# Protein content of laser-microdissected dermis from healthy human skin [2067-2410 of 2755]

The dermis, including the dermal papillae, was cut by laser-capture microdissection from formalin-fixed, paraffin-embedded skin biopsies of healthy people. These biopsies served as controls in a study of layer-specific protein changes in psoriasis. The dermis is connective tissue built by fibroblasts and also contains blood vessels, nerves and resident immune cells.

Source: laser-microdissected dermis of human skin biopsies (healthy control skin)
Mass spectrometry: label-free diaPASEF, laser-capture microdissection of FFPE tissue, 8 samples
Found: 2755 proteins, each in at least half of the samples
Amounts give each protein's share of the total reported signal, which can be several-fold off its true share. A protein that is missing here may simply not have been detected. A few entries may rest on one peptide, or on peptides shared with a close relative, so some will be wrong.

rank	gene	name	share (ppm)	seen in
2067	ARPC5L	Actin-related protein 2/3 complex subunit 5-like protein	35	6/8
2068	RANBP1	Ran-specific GTPase-activating protein	35	5/8
2069	ADPRS	ADP-ribosylhydrolase ARH3	35	6/8
2070	SYNE2	Nesprin-2	35	6/8
2071	GPD1L	Glycerol-3-phosphate dehydrogenase 1-like protein	35	5/8
2072	WDR13	WD repeat-containing protein 13	35	6/8
2073	PYGM	Glycogen phosphorylase, muscle form	34	4/8
2074	MGLL	Monoglyceride lipase	34	6/8
2075	HIP1	Huntingtin-interacting protein 1	34	7/8
2076	ASMTL	Probable bifunctional dTTP/UTP pyrophosphatase/methyltransferase protein	34	6/8
2077	GSPT1	Eukaryotic peptide chain release factor GTP-binding subunit ERF3A	34	7/8
2078	PDGFD	Platelet-derived growth factor D	34	5/8
2079	DDI2	Protein DDI1 homolog 2	34	5/8
2080	PPP5C	Serine/threonine-protein phosphatase 5	34	7/8
2081	MX1	Interferon-induced GTP-binding protein Mx1	34	6/8
2082	RAE1	mRNA export factor RAE1	34	6/8
2083	STIM1	Stromal interaction molecule 1	34	7/8
2084	JAK1	Tyrosine-protein kinase JAK1	34	6/8
2085	ARL2	ADP-ribosylation factor-like protein 2	34	5/8
2086	MAPRE2	Microtubule-associated protein RP/EB family member 2	34	6/8
2087	P3H1	Prolyl 3-hydroxylase 1	34	6/8
2088	PPME1	Protein phosphatase methylesterase 1	34	7/8
2089	FMNL1	Formin-like protein 1	34	6/8
2090	HAGH	Hydroxyacylglutathione hydrolase, mitochondrial	34	6/8
2091	FAHD1	Oxaloacetate tautomerase FAHD1, mitochondrial	34	7/8
2092	CMBL	Carboxymethylenebutenolidase homolog	34	6/8
2093	PRPSAP1	Phosphoribosyl pyrophosphate synthase-associated protein 1	34	7/8
2094	PPP3CB	Serine/threonine-protein phosphatase 2B catalytic subunit beta isoform	34	6/8
2095	RAD23A	UV excision repair protein RAD23 homolog A	34	8/8
2096	SERPINB3	Serpin B3	34	5/8
2097	PRPSAP2	Phosphoribosyl pyrophosphate synthase-associated protein 2	34	4/8
2098	TRADD	Tumor necrosis factor receptor type 1-associated DEATH domain protein	34	7/8
2099	PLPBP	Pyridoxal phosphate homeostasis protein	34	5/8
2100	HMOX2	Heme oxygenase 2	34	6/8
2101	WASHC4	WASH complex subunit 4	33	7/8
2102	VPS16	Vacuolar protein sorting-associated protein 16 homolog	33	6/8
2103	SUCLA2	Succinate--CoA ligase [ADP-forming] subunit beta, mitochondrial	33	6/8
2104	SP100	Nuclear autoantigen Sp-100	33	8/8
2105	SORD	Sorbitol dehydrogenase	33	6/8
2106	IL18	Interleukin-18	33	5/8
2107	PMVK	Phosphomevalonate kinase	33	5/8
2108	HDAC1	Histone deacetylase 1	33	7/8
2109	SF3A3	Splicing factor 3A subunit 3	33	5/8
2110	WASHC5	WASH complex subunit 5	33	7/8
2111	NDUFA5	NADH dehydrogenase [ubiquinone] 1 alpha subcomplex subunit 5	33	6/8
2112	MRE11	Double-strand break repair protein MRE11	33	8/8
2113	ECI2	Enoyl-CoA delta isomerase 2	33	6/8
2114	UBTF	Nucleolar transcription factor 1	33	5/8
2115	FKBP3	Peptidyl-prolyl cis-trans isomerase FKBP3	33	4/8
2116	COMMD4	COMM domain-containing protein 4	33	6/8
2117	MAVS	Mitochondrial antiviral-signaling protein	33	6/8
2118	BZW2	eIF5-mimic protein 1	33	6/8
2119	MRC1	Macrophage mannose receptor 1	33	4/8
2120	STRAP	Serine-threonine kinase receptor-associated protein	33	6/8
2121	CCDC6	Coiled-coil domain-containing protein 6	33	5/8
2122	SLC27A3	Long-chain fatty acid transport protein 3	33	8/8
2123	SLC25A4	ADP/ATP translocase 1	33	5/8
2124	MRPS28	Small ribosomal subunit protein bS1m	33	6/8
2125	CADM3	Cell adhesion molecule 3	33	5/8
2126	BAIAP2	BAR/IMD domain-containing adapter protein 2	33	7/8
2127	SKIC2	Superkiller complex protein 2	33	6/8
2128	PRKAR2B	cAMP-dependent protein kinase type II-beta regulatory subunit	33	6/8
2129	L1CAM	Neural cell adhesion molecule L1	32	6/8
2130	LBR	Delta(14)-sterol reductase LBR	32	5/8
2131	OCIAD1	OCIA domain-containing protein 1	32	5/8
2132	STX4	Syntaxin-4	32	6/8
2133	PRG4	Proteoglycan 4	32	5/8
2134	COPS2	COP9 signalosome complex subunit 2	32	7/8
2135	ENOPH1	Enolase-phosphatase E1	32	6/8
2136	UBAP2L	Ubiquitin-associated protein 2-like	32	6/8
2137	EPN1	Epsin-1	32	6/8
2138	EML4	Echinoderm microtubule-associated protein-like 4	32	4/8
2139	ABCD3	ATP-binding cassette sub-family D member 3	32	6/8
2140	UBE4A	Ubiquitin conjugation factor E4 A	32	6/8
2141	RANBP3	Ran-binding protein 3	32	6/8
2142	ERGIC1	Endoplasmic reticulum-Golgi intermediate compartment protein 1	32	7/8
2143	IMPA2	Inositol monophosphatase 2	32	4/8
2144	FIP1L1	Pre-mRNA 3'-end-processing factor FIP1	32	6/8
2145	BCL2L13	Bcl-2-like protein 13	32	7/8
2146	PPID	Peptidyl-prolyl cis-trans isomerase D	32	5/8
2147	RUFY1	RUN and FYVE domain-containing protein 1	32	7/8
2148	GLRX	Glutaredoxin-1	32	6/8
2149	AGPS	Alkyldihydroxyacetonephosphate synthase, peroxisomal	32	6/8
2150	ICAM3	Intercellular adhesion molecule 3	32	6/8
2151	NASP	Nuclear autoantigenic sperm protein	32	5/8
2152	RAB34	Ras-related protein Rab-34	31	8/8
2153	DHRS4	Dehydrogenase/reductase SDR family member 4	31	6/8
2154	SLC25A13	Electrogenic aspartate/glutamate antiporter SLC25A13, mitochondrial	31	5/8
2155	RBBP4	Histone-binding protein RBBP4	31	4/8
2156	PNN	Pinin	31	6/8
2157	SMAP2	Stromal membrane-associated protein 2	31	4/8
2158	ECHDC1	Ethylmalonyl-CoA decarboxylase	31	5/8
2159	DNAJB11	DnaJ homolog subfamily B member 11	31	4/8
2160	LIMS1	LIM and senescent cell antigen-like-containing domain protein 1	31	6/8
2161	GCLC	Glutamate--cysteine ligase catalytic subunit	31	6/8
2162	CSNK1A1	Casein kinase I isoform alpha	31	7/8
2163	NQO2	Ribosyldihydronicotinamide dehydrogenase [quinone]	31	4/8
2164	RPL32	Large ribosomal subunit protein eL32	31	6/8
2165	PITPNA	Phosphatidylinositol transfer protein alpha isoform	31	5/8
2166	MCU	Calcium uniporter protein, mitochondrial	31	5/8
2167	SAP18	Histone deacetylase complex subunit SAP18	31	6/8
2168	CHP1	Calcineurin B homologous protein 1	31	5/8
2169	UBLCP1	Ubiquitin-like domain-containing CTD phosphatase 1	31	5/8
2170	KLC1	Kinesin light chain 1	31	6/8
2171	LRRC57	Leucine-rich repeat-containing protein 57	31	6/8
2172	IST1	IST1 homolog	31	4/8
2173	CRTAP	Cartilage-associated protein	31	5/8
2174	RDH11	Retinol dehydrogenase 11	31	5/8
2175	ATM	Serine-protein kinase ATM	31	5/8
2176	LRRC40	Leucine-rich repeat-containing protein 40	31	6/8
2177	ILVBL	2-hydroxyacyl-CoA lyase 2	30	7/8
2178	IPO9	Importin-9	30	7/8
2179	HDGFL2	Hepatoma-derived growth factor-related protein 2	30	5/8
2180	PITRM1	Presequence protease, mitochondrial	30	5/8
2181	TFRC	Transferrin receptor protein 1	30	4/8
2182	SNX4	Sorting nexin-4	30	7/8
2183	FGL2	Fibroleukin	30	6/8
2184	DUSP23	Dual specificity protein phosphatase 23	30	5/8
2185	RDH14	Retinol dehydrogenase 14	30	5/8
2186	S100B	Protein S100-B	30	5/8
2187	KRT7	Keratin, type II cytoskeletal 7	30	4/8
2188	RIC8A	Chaperone Ric-8A	30	7/8
2189	COPS7A	COP9 signalosome complex subunit 7a	30	8/8
2190	DNAJC13	DnaJ homolog subfamily C member 13	30	5/8
2191	TBC1D15	TBC1 domain family member 15	30	6/8
2192	CASK	Peripheral plasma membrane protein CASK	30	8/8
2193	HMCN1	Hemicentin-1	30	6/8
2194	CYP51A1	Lanosterol 14-alpha demethylase	30	5/8
2195	PPCS	Phosphopantothenate--cysteine ligase	30	6/8
2196	GRK2	Beta-adrenergic receptor kinase 1	30	6/8
2197	DHRS1	Dehydrogenase/reductase SDR family member 1	30	5/8
2198	GNL3	Guanine nucleotide-binding protein-like 3	30	5/8
2199	ELOC	Elongin-C	30	7/8
2200	NDUFS7	NADH dehydrogenase [ubiquinone] iron-sulfur protein 7, mitochondrial	30	5/8
2201	GFM1	Elongation factor G, mitochondrial	30	5/8
2202	FUBP3	Far upstream element-binding protein 3	29	5/8
2203	FKBP4	Peptidyl-prolyl cis-trans isomerase FKBP4	29	4/8
2204	APOC3	Apolipoprotein C-III	29	5/8
2205	NAA15	N-alpha-acetyltransferase 15, NatA auxiliary subunit	29	6/8
2206	DGKA	Diacylglycerol kinase alpha	29	6/8
2207	CCDC124	Coiled-coil domain-containing protein 124	29	5/8
2208	RAP2C	Ras-related protein Rap-2c	29	4/8
2209	DDX18	ATP-dependent RNA helicase DDX18	29	8/8
2210	SKIC3	Superkiller complex protein 3	29	7/8
2211	SNRNP40	U5 small nuclear ribonucleoprotein 40 kDa protein	29	5/8
2212	GBP2	Guanylate-binding protein 2	29	5/8
2213	ABRAXAS2	BRISC complex subunit Abraxas 2	29	6/8
2214	ARRB1	Beta-arrestin-1	29	5/8
2215	EIF2A	Eukaryotic translation initiation factor 2A	29	5/8
2216	LSM8	U6 snRNA-associated Sm-like protein LSm8	29	7/8
2217	S100A2	Protein S100-A2	29	4/8
2218	STAT6	Signal transducer and activator of transcription 6	29	7/8
2219	QSOX1	Sulfhydryl oxidase 1	29	5/8
2220	KRT38	Keratin, type I cuticular Ha8	29	4/8
2221	B3GALT6	Beta-1,3-galactosyltransferase 6	28	6/8
2222	STT3B	Dolichyl-diphosphooligosaccharide--protein glycosyltransferase subunit STT3B	28	4/8
2223	DTNA	Dystrobrevin alpha	28	6/8
2224	DR1	Protein Dr1	28	4/8
2225	PSIP1	PC4 and SFRS1-interacting protein	28	6/8
2226	SERPINB8	Serpin B8	28	5/8
2227	TMEM11	Transmembrane protein 11, mitochondrial	28	7/8
2228	CPOX	Oxygen-dependent coproporphyrinogen-III oxidase, mitochondrial	28	5/8
2229	PARP4	Protein mono-ADP-ribosyltransferase PARP4	28	7/8
2230	IPO4	Importin-4	28	8/8
2231	NDUFB8	NADH dehydrogenase [ubiquinone] 1 beta subcomplex subunit 8, mitochondrial	28	4/8
2232	PON2	Serum paraoxonase/arylesterase 2	28	5/8
2233	WASH3P	Putative WAS protein family homolog 3	28	6/8
2234	SLC27A1	Long-chain fatty acid transport protein 1	28	4/8
2235	PLTP	Phospholipid transfer protein	28	5/8
2236	PKN2	Serine/threonine-protein kinase N2	28	5/8
2237	MRPL12	Large ribosomal subunit protein bL12m	28	5/8
2238	S100A14	Protein S100-A14	28	4/8
2239	GLTP	Glycolipid transfer protein	27	6/8
2240	MYO6	Unconventional myosin-VI	27	5/8
2241	DOCK1	Dedicator of cytokinesis protein 1	27	5/8
2242	STUB1	E3 ubiquitin-protein ligase CHIP	27	5/8
2243	SRC	Proto-oncogene tyrosine-protein kinase Src	27	6/8
2244	PPP4C	Serine/threonine-protein phosphatase 4 catalytic subunit	27	5/8
2245	YARS2	Tyrosine--tRNA ligase, mitochondrial	27	6/8
2246	SEL1L	Protein sel-1 homolog 1	27	6/8
2247	LZIC	Protein LZIC	27	6/8
2248	TP53BP1	TP53-binding protein 1	27	5/8
2249	LMF2	Lipase maturation factor 2	27	4/8
2250	CHTOP	Chromatin target of PRMT1 protein	27	8/8
2251	MPRIP	Myosin phosphatase Rho-interacting protein	27	5/8
2252	ANK1	Ankyrin-1	27	4/8
2253	L3HYPDH	Trans-3-hydroxy-L-proline dehydratase	27	4/8
2254	PRKCA	Protein kinase C alpha type	27	5/8
2255	CTNNBL1	Beta-catenin-like protein 1	27	5/8
2256	ATL1	Atlastin-1	27	7/8
2257	RPL30	Large ribosomal subunit protein eL30	27	4/8
2258	SMARCA4	SWI/SNF-related matrix-associated actin-dependent regulator of chromatin subfamily A member 4	27	6/8
2259	BIN1	Myc box-dependent-interacting protein 1	27	6/8
2260	MYBBP1A	Myb-binding protein 1A	27	7/8
2261	TCERG1	Transcription elongation regulator 1	27	4/8
2262	NDUFA2	NADH dehydrogenase [ubiquinone] 1 alpha subcomplex subunit 2	27	5/8
2263	SEC24A	Protein transport protein Sec24A	27	6/8
2264	ATF1	Cyclic AMP-dependent transcription factor ATF-1	27	4/8
2265	SNED1	Sushi, nidogen and EGF-like domain-containing protein 1	27	6/8
2266	CSNK2A2	Casein kinase II subunit alpha'	27	5/8
2267	DNAJC17	DnaJ homolog subfamily C member 17	27	6/8
2268	ABCF3	ATP-binding cassette sub-family F member 3	27	7/8
2269	CDH5	Cadherin-5	27	4/8
2270	STK17A	Serine/threonine-protein kinase 17A	27	5/8
2271	UFM1	Ubiquitin-fold modifier 1	26	5/8
2272	PCDH1	Protocadherin-1	26	5/8
2273	PFN2	Profilin-2	26	5/8
2274	BCLAF1	Bcl-2-associated transcription factor 1	26	4/8
2275	CAMK1D	Calcium/calmodulin-dependent protein kinase type 1D	26	5/8
2276	EIF3K	Eukaryotic translation initiation factor 3 subunit K	26	6/8
2277	DERL1	Derlin-1	26	5/8
2278	STAT2	Signal transducer and activator of transcription 2	26	6/8
2279	HAAO	3-hydroxyanthranilate 3,4-dioxygenase	26	5/8
2280	WFS1	Wolframin	26	4/8
2281	CPSF6	Cleavage and polyadenylation specificity factor subunit 6	26	5/8
2282	MMAB	Corrinoid adenosyltransferase MMAB	26	6/8
2283	GPC1	Glypican-1	26	4/8
2284	MRPL23	Large ribosomal subunit protein uL23m	26	4/8
2285	EXOC7	Exocyst complex component 7	26	5/8
2286	GSTT2	Glutathione S-transferase theta-2	26	4/8
2287	SCRN1	Secernin-1	26	4/8
2288	GTF2F2	General transcription factor IIF subunit 2	26	5/8
2289	PTPRA	Receptor-type tyrosine-protein phosphatase alpha	26	4/8
2290	DCTPP1	dCTP pyrophosphatase 1	26	4/8
2291	SNW1	SNW domain-containing protein 1	26	5/8
2292	SUGT1	Protein SGT1 homolog	25	5/8
2293	GYS1	Glycogen [starch] synthase, muscle	25	4/8
2294	MYO1E	Unconventional myosin-Ie	25	5/8
2295	CYP27A1	Sterol 26-hydroxylase, mitochondrial	25	5/8
2296	SCFD1	Sec1 family domain-containing protein 1	25	5/8
2297	RIGI	Antiviral innate immune response receptor RIG-I	25	5/8
2298	MTCH1	Mitochondrial carrier homolog 1	25	5/8
2299	RHOT2	Mitochondrial Rho GTPase 2	25	6/8
2300	RAB11FIP5	Rab11 family-interacting protein 5	25	6/8
2301	WDR81	WD repeat-containing protein 81	25	6/8
2302	NEGR1	Neuronal growth regulator 1	25	5/8
2303	MRPL19	Large ribosomal subunit protein bL19m	25	6/8
2304	NSUN2	RNA cytosine C(5)-methyltransferase NSUN2	25	5/8
2305	SLIT3	Slit homolog 3 protein	25	4/8
2306	ITPR1	Inositol 1,4,5-trisphosphate-gated calcium channel ITPR1	25	5/8
2307	EXOC8	Exocyst complex component 8	25	5/8
2308	AHSA1	Activator of 90 kDa heat shock protein ATPase homolog 1	25	5/8
2309	PBXIP1	Pre-B-cell leukemia transcription factor-interacting protein 1	25	4/8
2310	NAXD	ATP-dependent (S)-NAD(P)H-hydrate dehydratase	25	4/8
2311	MFN2	Mitofusin-2	25	6/8
2312	NUDCD2	NudC domain-containing protein 2	25	4/8
2313	SNX17	Sorting nexin-17	25	5/8
2314	PPM1A	Protein phosphatase 1A	25	5/8
2315	RAP1GDS1	Rap1 GTPase-GDP dissociation stimulator 1	25	5/8
2316	TIMM22	Mitochondrial import inner membrane translocase subunit Tim22	24	6/8
2317	PPP1R12C	Protein phosphatase 1 regulatory subunit 12C	24	5/8
2318	FABP3	Fatty acid-binding protein, heart	24	6/8
2319	FKBP15	FK506-binding protein 15	24	5/8
2320	SNAPIN	SNARE-associated protein Snapin	24	4/8
2321	HLA-DQB1	HLA class II histocompatibility antigen, DQ beta 1 chain	24	4/8
2322	RBMXL1	RNA binding motif protein, X-linked-like-1	24	6/8
2323	LPCAT2	Lysophosphatidylcholine acyltransferase 2	24	5/8
2324	IFT27	Intraflagellar transport protein 27 homolog	24	6/8
2325	PAPSS1	Bifunctional 3'-phosphoadenosine 5'-phosphosulfate synthase 1	24	5/8
2326	FTO	Alpha-ketoglutarate-dependent dioxygenase FTO	24	6/8
2327	HERC4	Probable E3 ubiquitin-protein ligase HERC4	24	4/8
2328	POFUT1	GDP-fucose protein O-fucosyltransferase 1	24	4/8
2329	MAPT	Microtubule-associated protein tau	24	6/8
2330	DIS3	Exosome complex exonuclease RRP44	24	5/8
2331	HYCC1	Hyccin	24	6/8
2332	VAV1	Proto-oncogene vav	24	4/8
2333	MT-ND5	NADH-ubiquinone oxidoreductase chain 5	24	4/8
2334	ICAM1	Intercellular adhesion molecule 1	24	6/8
2335	TMOD1	Tropomodulin-1	24	5/8
2336	DAZAP1	DAZ-associated protein 1	24	5/8
2337	PRPF31	U4/U6 small nuclear ribonucleoprotein Prp31	24	5/8
2338	NT5DC1	5'-nucleotidase domain-containing protein 1	24	5/8
2339	IDH3G	Isocitrate dehydrogenase [NAD] subunit gamma, mitochondrial	24	4/8
2340	ISYNA1	Inositol-3-phosphate synthase 1	24	4/8
2341	PTER	N-acetyltaurine hydrolase	23	6/8
2342	MTX2	Metaxin-2	23	6/8
2343	PPIE	Peptidyl-prolyl cis-trans isomerase E	23	5/8
2344	NUP133	Nuclear pore complex protein Nup133	23	4/8
2345	UACA	Uveal autoantigen with coiled-coil domains and ankyrin repeats	23	8/8
2346	PFDN6	Prefoldin subunit 6	23	5/8
2347	CDK5RAP3	CDK5 regulatory subunit-associated protein 3	23	7/8
2348	ACIN1	Apoptotic chromatin condensation inducer in the nucleus	23	5/8
2349	PKN1	Serine/threonine-protein kinase N1	23	7/8
2350	PTPRS	Receptor-type tyrosine-protein phosphatase S	23	5/8
2351	PAK1	Serine/threonine-protein kinase PAK 1	23	5/8
2352	CUL5	Cullin-5	23	5/8
2353	CD163	Scavenger receptor cysteine-rich type 1 protein M130	23	4/8
2354	ARMC10	Armadillo repeat-containing protein 10	23	5/8
2355	TRIP6	Thyroid receptor-interacting protein 6	23	4/8
2356	GLYR1	Cytokine-like nuclear factor N-PAC	23	5/8
2357	MBP	Myelin basic protein	23	4/8
2358	DIAPH2	Protein diaphanous homolog 2	23	5/8
2359	EPHX2	Bifunctional epoxide hydrolase 2	23	5/8
2360	SH3BP1	SH3 domain-binding protein 1	23	5/8
2361	PPIL3	Peptidyl-prolyl cis-trans isomerase-like 3	23	5/8
2362	TFAM	Transcription factor A, mitochondrial	23	4/8
2363	TPBG	Trophoblast glycoprotein	23	5/8
2364	ITPR3	Inositol 1,4,5-trisphosphate-gated calcium channel ITPR3	23	6/8
2365	DOCK5	Dedicator of cytokinesis protein 5	23	4/8
2366	GMPPA	Mannose-1-phosphate guanylyltransferase regulatory subunit alpha	23	5/8
2367	XPO7	Exportin-7	23	4/8
2368	FAHD2A	Oxaloacetate tautomerase FAHD2A, mitochondrial	23	6/8
2369	UAP1L1	UDP-N-acetylhexosamine pyrophosphorylase-like protein 1	23	5/8
2370	P4HA2	Prolyl 4-hydroxylase subunit alpha-2	23	4/8
2371	DRG1	Developmentally-regulated GTP-binding protein 1	23	4/8
2372	CORO2B	Coronin-2B	23	5/8
2373	NAT10	RNA cytidine acetyltransferase	23	5/8
2374	PRRX1	Paired mesoderm homeobox protein 1	23	4/8
2375	DUT	Deoxyuridine 5'-triphosphate nucleotidohydrolase, mitochondrial	23	4/8
2376	CSTF3	Cleavage stimulation factor subunit 3	23	6/8
2377	DIABLO	Diablo IAP-binding mitochondrial protein	23	5/8
2378	GAK	Cyclin-G-associated kinase	23	6/8
2379	CUL1	Cullin-1	23	5/8
2380	SNF8	Vacuolar-sorting protein SNF8	22	6/8
2381	PIGS	GPI-anchor transamidase component PIGS	22	6/8
2382	ITGA2	Integrin alpha-2	22	5/8
2383	NUP160	Nuclear pore complex protein Nup160	22	5/8
2384	PRKAB1	5'-AMP-activated protein kinase subunit beta-1	22	5/8
2385	ACSF3	Malonate--CoA ligase ACSF3, mitochondrial	22	6/8
2386	UBE2D3	Ubiquitin-conjugating enzyme E2 D3	22	6/8
2387	PPFIBP1	Liprin-beta-1	22	4/8
2388	EIF4E	Eukaryotic translation initiation factor 4E	22	4/8
2389	QTRT1	Queuine tRNA-ribosyltransferase catalytic subunit 1	22	4/8
2390	TBCA	Tubulin-specific chaperone A	22	4/8
2391	APPL2	DCC-interacting protein 13-beta	22	4/8
2392	CDK1	Cyclin-dependent kinase 1	22	4/8
2393	VPS33A	Vacuolar protein sorting-associated protein 33A	22	5/8
2394	UQCR10	Cytochrome b-c1 complex subunit 9	22	5/8
2395	TRIM26	Tripartite motif-containing protein 26	22	5/8
2396	UCHL1	Ubiquitin carboxyl-terminal hydrolase isozyme L1	22	4/8
2397	BRK1	Protein BRICK1	22	6/8
2398	UBA5	Ubiquitin-like modifier-activating enzyme 5	22	5/8
2399	CUL2	Cullin-2	22	5/8
2400	GGH	Gamma-glutamyl hydrolase	22	6/8
2401	C8orf82	UPF0598 protein C8orf82	22	5/8
2402	FN3KRP	Ketosamine-3-kinase	22	4/8
2403	SMAD1	Mothers against decapentaplegic homolog 1	22	6/8
2404	RAB8A	Ras-related protein Rab-8A	22	5/8
2405	UNC119B	Protein unc-119 homolog B	22	4/8
2406	ENY2	Transcription and mRNA export factor ENY2	22	5/8
2407	SELENOF	Selenoprotein F	22	4/8
2408	EIF2B4	Translation initiation factor eIF2B subunit delta	22	5/8
2409	TRAPPC1	Trafficking protein particle complex subunit 1	22	4/8
2410	GOLGA2	Golgin subfamily A member 2	22	8/8